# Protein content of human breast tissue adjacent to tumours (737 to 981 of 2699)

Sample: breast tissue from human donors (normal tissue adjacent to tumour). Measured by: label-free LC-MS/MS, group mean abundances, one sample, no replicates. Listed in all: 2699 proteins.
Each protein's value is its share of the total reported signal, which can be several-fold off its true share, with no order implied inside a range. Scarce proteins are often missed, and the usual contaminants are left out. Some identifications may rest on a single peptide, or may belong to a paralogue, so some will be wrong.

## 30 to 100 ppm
- ABI3BP – ABI family member 3 binding protein
- ACADSB – Short/branched chain specific acyl-CoA dehydrogenase, mitochondrial
- ACAT2 – Acetyl-CoA acetyltransferase, cytosolic
- ACTL6A – Actin-like protein 6A
- ACTR1A – Alpha-centractin
- AIP – AH receptor-interacting protein
- AK1 – Adenylate kinase isoenzyme 1
- ANPEP – Aminopeptidase N
- ANXA4 – Annexin A4
- AP2A1 – AP-2 complex subunit alpha-1
- AP2M1 – AP-2 complex subunit mu
- ARCN1 – Coatomer subunit delta
- ARPC1B – Actin-related protein 2/3 complex subunit 1B
- ATP5PB – ATP synthase peripheral stalk subunit b, mitochondrial
- C4BPA – C4b-binding protein alpha chain
- CAND2 – Cullin-associated NEDD8-dissociated protein 2
- CHCHD3 – Coiled-coil-helix-coiled-coil-helix domain containing 3
- CMA1 – Chymase
- COPB1 – Coatomer subunit beta
- COPS3 – COP9 signalosome complex subunit 3
- CRIP1 – Cysteine-rich protein 1
- CRIP2 – Cysteine-rich protein 2
- CTNNB1 – Catenin beta 1
- DCTN1 – Dynactin subunit 1
- DDT – D-dopachrome decarboxylase
- DNM1L – Dynamin-1-like protein
- DNPEP – Aspartyl aminopeptidase
- E5RI56 – S-phase kinase-associated protein 1
- ECHDC1 – Ethylmalonyl-CoA decarboxylase 1
- EEF1B2 – Elongation factor 1-beta
- EFHD1 – EF-hand domain-containing protein D1
- EIF4G2 – Eukaryotic translation initiation factor 4 gamma 2
- EPRS1 – Bifunctional glutamate/proline--tRNA ligase
- ERMP1 – Endoplasmic reticulum metallopeptidase 1
- FAH – Fumarylacetoacetase
- FBLN2 – Fibulin-2
- FKBP1A – Peptidyl-prolyl cis-trans isomerase FKBP1A
- FOXK2 – Forkhead box protein K2
- FSCN1 – Fascin
- GBE1 – 1,4-alpha-glucan-branching enzyme
- GGT5 – Glutathione hydrolase 5 proenzyme
- GPD2 – Glycerol-3-phosphate dehydrogenase, mitochondrial
- H2AC21 – Histone H2A type 2-B
- HDLBP – High density lipoprotein binding protein
- HINT1 – Adenosine 5'-monophosphoramidase HINT1
- HLA-DRA – HLA class II histocompatibility antigen, DR alpha chain
- HNRNPF – Heterogeneous nuclear ribonucleoprotein F
- HNRNPUL1 – Heterogeneous nuclear ribonucleoprotein U-like protein 1
- HNRNPUL2 – Heterogeneous nuclear ribonucleoprotein U-like protein 2
- HSD17B4 – Peroxisomal multifunctional enzyme type 2
- IGKV1-5 – Immunoglobulin kappa variable 1-5
- JCHAIN – Immunoglobulin J chain
- LMNB1 – Lamin-B1
- LPCAT2 – Lysophosphatidylcholine acyltransferase 2
- LSM4 – U6 snRNA-associated Sm-like protein LSm4
- LSM8 – U6 snRNA-associated Sm-like protein LSm8
- MAPK1 – Mitogen-activated protein kinase 1
- MCAM – Cell surface glycoprotein MUC18
- MPV17 – Mitochondrial inner membrane protein Mpv17
- MT-ATP6 – ATP synthase F(0) complex subunit a
- MTHFD1 – C-1-tetrahydrofolate synthase, cytoplasmic
- NAP1L1 – Nucleosome assembly protein 1-like 1
- NDUFA6 – NADH dehydrogenase [ubiquinone] 1 alpha subcomplex subunit 6
- NDUFB10 – NADH dehydrogenase [ubiquinone] 1 beta subcomplex subunit 10
- NDUFV1 – NADH dehydrogenase [ubiquinone] flavoprotein 1, mitochondrial
- NQO1 – NAD(P)H dehydrogenase [quinone] 1
- PARVA – Alpha-parvin
- PCMT1 – Protein-L-isoaspartate (D-aspartate) O-methyltransferase
- PCOLCE – Procollagen C-endopeptidase enhancer 1
- PDLIM5 – PDZ and LIM domain protein 5
- PELP1 – Proline-, glutamic acid- and leucine-rich protein 1
- PFDN6 – Prefoldin subunit 6
- PGLS – 6-phosphogluconolactonase
- PLD3 – Phospholipase D family member 3
- PON1 – Serum paraoxonase/arylesterase 1
- PPL – Periplakin
- PROCR – Endothelial protein C receptor
- PRPF19 – Pre-mRNA-processing factor 19
- PRPF31 – U4/U6 small nuclear ribonucleoprotein Prp31
- PSMA2 – Proteasome subunit alpha type-2
- PSMA7 – Proteasome subunit alpha type-7
- PSMB8 – Proteasome subunit beta type-8
- PTK7 – Inactive tyrosine-protein kinase 7
- RNASET2 – Ribonuclease T2
- RO60 – RNA-binding protein RO60
- RPL15 – Large ribosomal subunit protein eL15
- RPL23A – Ribosomal protein L23a
- RPL3 – Large ribosomal subunit protein uL3
- RPL36 – Large ribosomal subunit protein eL36
- RPL7 – Large ribosomal subunit protein uL30
- RPL7A – Large ribosomal subunit protein eL8
- SAMM50 – Sorting and assembly machinery component 50 homolog
- SCOC – Short coiled-coil protein
- SEC22B – Vesicle-trafficking protein SEC22b
- SLC25A1 – Tricarboxylate transport protein, mitochondrial
- SNX5 – Sorting nexin-5
- SOD2 – Superoxide dismutase [Mn], mitochondrial
- SRP54 – Signal recognition particle subunit SRP54
- SRSF3 – Serine/arginine-rich splicing factor 3
- SSR4 – Translocon-associated protein subunit delta
- STAT1 – Signal transducer and activator of transcription
- SUCLG1 – Succinate--CoA ligase [ADP/GDP-forming] subunit alpha, mitochondrial
- THBS1 – Thrombospondin-1
- TNC – Tenascin
- TPT1 – Tumor protein, translationally-controlled 1
- TST – Thiosulfate sulfurtransferase
- TUBB2A – Tubulin beta-2A chain
- TXNL1 – Thioredoxin-like protein 1
- UQCRH – Cytochrome b-c1 complex subunit 6, mitochondrial
- WARS1 – Tryptophan--tRNA ligase, cytoplasmic

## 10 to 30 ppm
- ADIRF – Adipogenesis regulatory factor
- ADSL – Adenylosuccinate lyase
- AHCYL1 – S-adenosylhomocysteine hydrolase-like protein 1
- AP2B1 – AP-2 complex subunit beta
- API5 – Apoptosis inhibitor 5
- ARF4 – ADP-ribosylation factor 4
- ARL8B – ADP-ribosylation factor-like protein 8B
- ATP5MG – ATP synthase F(0) complex subunit g, mitochondrial
- BCL2L2-PABPN1 – BCL2L2-PABPN1 readthrough
- C1QB – Complement C1q B chain
- CACYBP – Calcyclin-binding protein
- CDC37 – Hsp90 co-chaperone Cdc37
- CNN2 – Calponin
- CNN3 – Calponin-3
- COMT – Catechol O-methyltransferase
- COPA – Coatomer subunit alpha
- COPB2 – Coatomer subunit beta'
- COX6B1 – Cytochrome c oxidase subunit 6B1
- CRABP2 – Cellular retinoic acid-binding protein 2
- CTBP1 – C-terminal-binding protein 1
- CYB5B – Cytochrome b5 type B
- CYB5R1 – NADH-cytochrome b5 reductase 1
- DARS1 – Aspartate--tRNA ligase, cytoplasmic
- DHX15 – ATP-dependent RNA helicase DHX15
- DKC1 – H/ACA ribonucleoprotein complex subunit DKC1
- DNAJC10 – DnaJ homolog subfamily C member 10
- DYNLRB1 – Dynein light chain roadblock-type 1
- E7ENQ6 – NADH dehydrogenase [ubiquinone] 1 alpha subcomplex subunit 13
- EEF1D – Eukaryotic translation elongation factor 1 delta
- EFEMP1 – EGF-containing fibulin-like extracellular matrix protein 1
- EIF3M – Eukaryotic translation initiation factor 3 subunit M
- EIF4A3 – Eukaryotic initiation factor 4A-III
- EMP2 – Epithelial membrane protein 2
- EPB41L2 – Erythrocyte membrane protein band 4.1 like 2
- EPPK1 – Epiplakin
- ERLIN2 – Erlin-2
- ERP44 – Endoplasmic reticulum resident protein 44
- F8W031 – DUF3456 domain-containing protein
- FHL2 – Four and a half LIM domains protein 2
- FLOT2 – Flotillin
- FNTA – Protein farnesyltransferase/geranylgeranyltransferase type-1 subunit alpha
- GDI1 – Rab GDP dissociation inhibitor alpha
- GMPPA – Mannose-1-phosphate guanylyltransferase regulatory subunit alpha
- GNA11 – Guanine nucleotide-binding protein subunit alpha-11
- GTF2I – General transcription factor IIi
- H6PD – GDH/6PGL endoplasmic bifunctional protein
- HBG2 – Hemoglobin subunit gamma-2
- HDHD2 – Haloacid dehalogenase-like hydrolase domain-containing protein 2
- HLA-A – HLA class I histocompatibility antigen, A alpha chain
- HMCN1 – Hemicentin-1
- HNRNPM – Heterogeneous nuclear ribonucleoprotein M
- HSPA12B – Heat shock 70 kDa protein 12B
- IGHV2-5 – Immunoglobulin heavy variable 2-5
- IKBIP – Inhibitor of nuclear factor kappa-B kinase-interacting protein
- ITGB4 – Integrin beta-4
- LRG1 – Leucine-rich alpha-2-glycoprotein
- LRRC59 – Leucine-rich repeat-containing protein 59
- LSM3 – U6 snRNA-associated Sm-like protein LSm3
- MAL2 – Protein MAL2
- MAPRE1 – Microtubule-associated protein RP/EB family member 1
- MCTS1 – Malignant T-cell-amplified sequence 1
- MFGE8 – Lactadherin
- MPDU1 – Mannose-P-dolichol utilization defect 1 protein
- MT-ND1 – NADH-ubiquinone oxidoreductase chain 1
- MTARC2 – Mitochondrial amidoxime reducing component 2
- MTX2 – Metaxin-2
- MYBBP1A – Myb-binding protein 1A
- MYH10 – Myosin heavy chain 10
- MYO6 – Unconventional myosin-VI
- NAGK – N-acetyl-D-glucosamine kinase
- NANS – N-acetylneuraminate-9-phosphate synthase
- NDUFAB1 – Acyl carrier protein, mitochondrial
- NENF – Neudesin
- NFIA – Nuclear factor 1
- NONO – Non-POU domain containing octamer binding
- NT5C – 5'(3')-deoxyribonucleotidase, cytosolic type
- NT5E – 5'-nucleotidase
- NUCB2 – Nucleobindin-2
- NUDT21 – Cleavage and polyadenylation specificity factor subunit 5
- PABPC1 – Polyadenylate-binding protein 1
- PCCA – Propionyl-CoA carboxylase alpha chain, mitochondrial
- PDXDC1 – Pyridoxal dependent decarboxylase domain containing 1
- PGM2 – Phosphopentomutase
- PGRMC2 – Membrane-associated progesterone receptor component 2
- PIGR – Polymeric immunoglobulin receptor
- PKN1 – Serine/threonine-protein kinase N1
- PPA2 – Inorganic pyrophosphatase 2, mitochondrial
- PPP2CA – Serine/threonine-protein phosphatase
- PSMB3 – Proteasome subunit beta type-3
- PSMB4 – Proteasome subunit beta type-4
- PSMC3 – 26S proteasome regulatory subunit 6A
- PSMD10 – 26S proteasome non-ATPase regulatory subunit 10
- PSMD14 – 26S proteasome non-ATPase regulatory subunit 14
- PSMD2 – 26S proteasome non-ATPase regulatory subunit 2
- PTPRQ – protein-tyrosine-phosphatase
- PTRH2 – aminoacyl-tRNA hydrolase
- QDPR – Dihydropteridine reductase
- RAB18 – Ras-related protein Rab-18
- RBP4 – Retinol-binding protein 4
- RNPEP – Aminopeptidase B
- RPL21 – Large ribosomal subunit protein eL21
- RPL6 – Large ribosomal subunit protein eL6
- RPS15 – 40S ribosomal protein S15
- RRBP1 – Ribosome-binding protein 1
- RTN3 – Reticulon
- SEC61A1 – SEC61 translocon subunit alpha 1
- SERPINA7 – Thyroxine-binding globulin
- SLC25A4 – ADP/ATP translocase 1
- SLC44A2 – Choline transporter-like protein 2
- SMC3 – Structural maintenance of chromosomes protein 3
- SNCG – Gamma-synuclein
- SND1 – Staphylococcal nuclease domain-containing protein 1
- SNRNP200 – U5 small nuclear ribonucleoprotein 200 kDa helicase
- SNRPA1 – U2 small nuclear ribonucleoprotein A'
- STOM – Stomatin
- STXBP3 – Syntaxin-binding protein 3
- SUN1 – Sad1 and UNC84 domain containing 1
- TBXAS1 – HCG14925, isoform CRA_a
- THEM6 – Protein THEM6
- TKFC – Triokinase/FMN cyclase
- TM9SF4 – Transmembrane 9 superfamily member 4
- TMCO1 – Calcium load-activated calcium channel
- TMEM205 – Transmembrane protein 205
- TOMM70 – Mitochondrial import receptor subunit TOM70
- TSTD1 – Thiosulfate:glutathione sulfurtransferase
- TUBB3 – Tubulin beta-3 chain
- TYMP – Thymidine phosphorylase
- UBTF – Nucleolar transcription factor 1
- UFM1 – Ubiquitin-fold modifier 1
- UQCR10 – Cytochrome b-c1 complex subunit 9
- USO1 – General vesicular transport factor p115
- USP7 – Ubiquitin carboxyl-terminal hydrolase 7
- VDAC3 – Non-selective voltage-gated ion channel VDAC3
- VPS35 – Vacuolar protein sorting-associated protein 35
- ZYX – Zyxin